# Mus musculus Structural maintenance of chromosomes flexible hinge domain-containing protein 1 (Smchd1) [Q6P5D8] (entries 1 to 171 of 343)

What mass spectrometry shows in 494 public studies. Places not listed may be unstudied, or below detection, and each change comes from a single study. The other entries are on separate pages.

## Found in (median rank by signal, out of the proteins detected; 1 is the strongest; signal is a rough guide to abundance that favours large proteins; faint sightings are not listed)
MH22a cells [rank 64 of 6300 (1 study)]
lymph node T cells [rank 83 of 7000 (1 study)]
LLC cells [rank 75 of 5500 (1 study)]
B cells [rank 100 of 6000 (3 studies, 57 to 250)]
embryo head [rank 120 of 7400 (1 study)]
ML-1 cells [rank 120 of 7000 (1 study)]
KP-1 cells [rank 93 of 3600 (1 study)]
spermatogonia [rank 120 of 5900 (2 studies, 72 to 170)]
NSC-34 cells [rank 160 of 6300 (1 study)]
B16-F10 cells [rank 180 of 7400 (1 study)]
dendritic cells [rank 54 of 560 (1 study)]
spermatocytes [rank 190 of 7000 (1 study)]
B16 cells [rank 180 of 5600 (1 study)]
spleen B cells [rank 200 of 5900 (2 studies, 190 to 220)]
activated splenocytes [rank 190 of 5000 (1 study)]
activated CD4+ T cells [rank 190 of 4600 (2 studies, 170 to 200)]
N9 microglia [rank 270 of 6300 (1 study)]
E0771 cells [rank 270 of 6000 (1 study)]
bone marrow pro/pre-B cells [rank 240 of 4200 (1 study)]
KPK cells [rank 240 of 3700 (1 study)]
naive CD4+ T cells [rank 250 of 3500 (4 studies, 130 to 910)]
Th2 cells [rank 380 of 7200 (2 studies)]
blood progenitor cells [rank 420 of 8300 (1 study)]
cytotoxic T cells [rank 420 of 6600 (5 studies, 380 to 540)]
activated B cells [rank 510 of 7800 (2 studies, 360 to 660)]
fibroblasts [rank 460 of 6400 (2 studies, 410 to 520)]
T cells [rank 420 of 5100 (4 studies, 120 to 900)]
retinal progenitor cells [rank 410 of 4700 (1 study)]
naive CD8+ T cells [rank 420 of 4700 (2 studies, 350 to 480)]
Th17 cells [rank 420 of 4600 (2 studies, 71 to 760)]
induced regulatory T cells [rank 380 of 3800 (1 study)]
Hepa 1-6 cells [rank 540 of 7800 (1 study)]
kidney medullary cells [rank 420 of 4200 (1 study)]
Ba/F3 cells [rank 460 of 4900 (3 studies, 460 to 740)]
T-cell blasts [rank 440 of 4100 (1 study)]
cortical astrocytes [rank 550 of 6500 (1 study)]
colon epithelium (Mus musculus with Citrobacter rodentium) [rank 560 of 6300 (1 study)]
AML cells [rank 540 of 5600 (1 study)]
mIMCD-3 cells [rank 530 of 5100 (2 studies, 290 to 760)]
MutuDC cells [rank 610 of 6400 (1 study)]
preCFU-E bone marrow progenitors [rank 520 of 4400 (1 study)]
dorsal root ganglion macrophages [rank 330 of 1900 (1 study)]
preMegE bone marrow progenitors [rank 510 of 4200 (1 study)]
neocortex [rank 570 of 5100 (1 study)]
cortical neurons (Mus musculus with West Nile virus) [rank 560 of 4800 (1 study)]
somites [rank 720 of 7500 (1 study)]
lineage-negative bone marrow cells [rank 540 of 4000 (1 study)]
spinal cord stem cell cultures [rank 610 of 4900 (1 study)]
bone marrow monocytes [rank 560 of 4100 (1 study)]
anterior presomitic mesoderm [rank 760 of 7500 (1 study)]
CLU177 cells [rank 590 of 4100 (1 study)]
bone marrow inflammatory monocytes [rank 760 of 6700 (1 study)]
splenic CD4+ T cells [rank 380 of 1700 (1 study)]
iKras PDAC cells [rank 680 of 5100 (1 study)]
CD8+ T cells [rank 770 of 6500 (14 studies, middle half 560 to 1100)]
Neuro-2a cells [rank 810 of 6900 (3 studies, 670 to 860)]
CD4+ T cells [rank 770 of 6100 (9 studies, middle half 490 to 1100)]
Hoxb8-FL cells [rank 520 of 2600 (1 study)]
head [rank 780 of 5800 (1 study)]
immortalized macrophages [rank 720 of 4900 (1 study)]
spinal cord neural stem cells [rank 750 of 5400 (1 study)]
colon epithelial cells [rank 820 of 5800 (4 studies, 490 to 2400)]
primary myoblasts [rank 780 of 5000 (2 studies, 600 to 960)]
posterior presomitic mesoderm [rank 970 of 7400 (1 study)]
LM3 cells [rank 880 of 5800 (1 study)]
forebrain [rank 1000 of 7600 (1 study)]
muscle satellite cells [rank 630 of 2700 (1 study)]
glomeruli [rank 1200 of 9700 (1 study)]
preosteoclasts [rank 920 of 5600 (1 study)]
MIN6 cells [rank 960 of 5600 (2 studies, 560 to 1400)]
bone marrow neutrophils [rank 810 of 4000 (3 studies, 770 to 1900)]
lung tumor [rank 920 of 5000 (2 studies, 410 to 1400)]
cortical neurons [rank 940 of 5200 (8 studies, middle half 540 to 2000)]
spleen [rank 1100 of 6600 (11 studies, middle half 620 to 1500)]
Hoxb8 progenitor cells [rank 920 of 4800 (1 study)]
BV-2 cells [rank 1000 of 6100 (4 studies, 860 to 2600)]
blood basophils [rank 820 of 3700 (1 study)]
gastruloids [rank 970 of 5000 (1 study)]
BMA3.1A7 cells [rank 1000 of 5500 (1 study)]
thymus [rank 1300 of 7900 (2 studies, 1200 to 1300)]
gonadal white adipocytes [rank 1300 of 7600 (1 study)]
calvaria [rank 990 of 4600 (1 study)]
Pfa1 cells [rank 960 of 4100 (1 study)]
neural retina [rank 1200 of 6200 (2 studies, 930 to 1500)]
MEF cells [rank 1100 of 5100 (1 study)]
spleen T cells [rank 920 of 3300 (1 study)]
glomerular endothelial cells [rank 1000 of 4000 (1 study)]
forebrain excitatory neurons [rank 1100 of 4700 (1 study)]
natural killer cells [rank 1100 of 4600 (2 studies, 630 to 1600)]
lung fibroblasts [rank 1400 of 7100 (1 study)]
bone marrow-derived macrophages [rank 1200 of 5600 (10 studies, middle half 970 to 1600)]
NIH-3T3 cells [rank 1200 of 4900 (7 studies, 840 to 1400)]
pre-B cells [rank 910 of 3000 (2 studies, 650 to 1200)]
J774A.1 cells [rank 1300 of 5900 (1 study)]
leukemia stem cells [rank 1300 of 6100 (2 studies, 1200 to 1500)]
forearm bone [rank 1400 of 6400 (1 study)]
Pfa1 embryonic fibroblasts [rank 900 of 2800 (1 study)]
round spermatids [rank 1300 of 6100 (2 studies, 480 to 2200)]
IMG microglial cells [rank 1500 of 7700 (2 studies, 870 to 2200)]
pelvis [rank 1400 of 6100 (1 study)]
embryo [rank 1300 of 5400 (2 studies, 690 to 1900)]
hematopoietic progenitor cells [rank 1400 of 6600 (1 study)]
mesangial cells [rank 1000 of 3500 (1 study)]
marginal zone B cells [rank 1200 of 4900 (1 study)]
splenic marginal zone B cells [rank 1200 of 4900 (1 study)]
tenocytes [rank 1400 of 6200 (1 study)]
cerebral microvessels [rank 860 of 2300 (1 study)]
retina [rank 1200 of 4500 (10 studies, middle half 1000 to 1700)]
Hoxb8-derived neutrophils [rank 1100 of 3900 (1 study)]
femur [rank 1500 of 6200 (1 study)]
podocytes [rank 1400 of 5500 (2 studies, 1200 to 1600)]
Y1 cells [rank 1100 of 3400 (1 study)]
skin fibroblasts [rank 1400 of 5400 (1 study)]
embryonic fibroblasts [rank 1500 of 6400 (20 studies, middle half 1100 to 1900)]
dentate gyrus granule cell layer [rank 1200 of 3700 (1 study)]
neural progenitor cells [rank 1300 of 4600 (2 studies, 1100 to 1500)]
pluripotent stem cells [rank 1600 of 7000 (1 study)]
spinal cord macrophages [rank 1800 of 8400 (1 study)]
cortical cultures [rank 1300 of 4200 (1 study)]
microglia [rank 1600 of 6100 (8 studies, middle half 1300 to 1700)]
testis [rank 1500 of 5500 (8 studies, middle half 1200 to 2300)]
bone marrow [rank 1300 of 4400 (4 studies, 870 to 1800)]
tail tendon [rank 970 of 2300 (1 study)]
lung tumor-derived cells [rank 860 of 1800 (1 study)]
neuroblastoma tumor [rank 1900 of 8200 (2 studies, 1500 to 2200)]
cortical GFP-negative cells [rank 1300 of 3900 (2 studies, 1100 to 1400)]
thoracic aorta [rank 1800 of 7900 (1 study)]
embryonic stem cells [rank 1500 of 5000 (23 studies, middle half 1100 to 1700)]
hepatoma cells [rank 1900 of 8600 (1 study)]
inhibitory forebrain neurons [rank 1300 of 3800 (1 study)]
immortalized bone marrow-derived macrophages [rank 1400 of 4400 (5 studies, 420 to 2100)]
bEnd.3 cells [rank 1500 of 5300 (2 studies, 1100 to 2000)]
ovary [rank 1800 of 6900 (2 studies, 1500 to 2100)]
cortical projection neurons [rank 810 of 1400 (1 study)]
activated T cells [rank 1000 of 2300 (1 study)]
lung adenocarcinoma cells [rank 1600 of 5500 (1 study)]
pancreatic epithelial cells [rank 1600 of 5400 (1 study)]
C2C12 cells [rank 1700 of 6100 (2 studies, 1600 to 1800)]
LSK hematopoietic stem and progenitor cells [rank 850 of 1500 (1 study)]
astrocytes [rank 1800 of 6800 (2 studies, 1300 to 2300)]
embryonic cerebral cortex [rank 1700 of 6200 (2 studies, 1600 to 1800)]
heart left ventricle [rank 1600 of 5100 (2 studies, 1300 to 1800)]
cecal submucosal edema [rank 1000 of 2100 (1 study)]
peritoneal mast cells [rank 1500 of 4700 (1 study)]
colon (Mus musculus with Citrobacter rodentium) [rank 1500 of 4700 (1 study)]
brain endothelial cells [rank 1700 of 5500 (3 studies, 720 to 3200)]
CT26 cells [rank 1000 of 2100 (1 study)]
AML12 cells [rank 1400 of 4100 (3 studies, 1300 to 2200)]
kidney glomerulus [rank 2100 of 8800 (1 study)]
γδT17 cells [rank 1800 of 6100 (1 study)]
RAW264.7 cells [rank 1700 of 5300 (3 studies, 860 to 2000)]
neural stem cells [rank 1500 of 4000 (3 studies, 700 to 1700)]
cancer-associated fibroblasts [rank 1700 of 5500 (1 study)]
muscle stem cells [rank 1800 of 5900 (2 studies, 1600 to 2000)]
blood myeloid cells [rank 1900 of 6000 (1 study)]
peritoneal exudate cells [rank 1700 of 4700 (1 study)]
intestinal organoids [rank 1800 of 5300 (2 studies, 1600 to 1900)]
cardiac outflow tract [rank 1900 of 6200 (1 study)]
MPC3 cells [rank 1300 of 2500 (1 study)]
C2C12 myotubes [rank 1900 of 5400 (2 studies, 1800 to 1900)]
macrophages [rank 1900 of 5500 (2 studies, 1200 to 2500)]
liver sinusoidal endothelial cells [rank 2100 of 6500 (1 study)]
lung neutrophils [rank 1600 of 4000 (2 studies, 1100 to 2100)]
mini-oocytes [rank 2000 of 6000 (1 study)]
colon [rank 2300 of 7500 (5 studies, 2000 to 3100)]
alveolar macrophages [rank 1700 of 4000 (1 study)]
liver endothelial cells [rank 1700 of 4100 (1 study)]
nucleus pulposus [rank 1800 of 4300 (1 study)]
blastocyst [rank 2000 of 5100 (2 studies, 1900 to 2100)]
pancreatic islets [rank 2400 of 7200 (4 studies, 1800 to 3100)]
cerebellum [rank 2300 of 6600 (5 studies, 2100 to 3900)]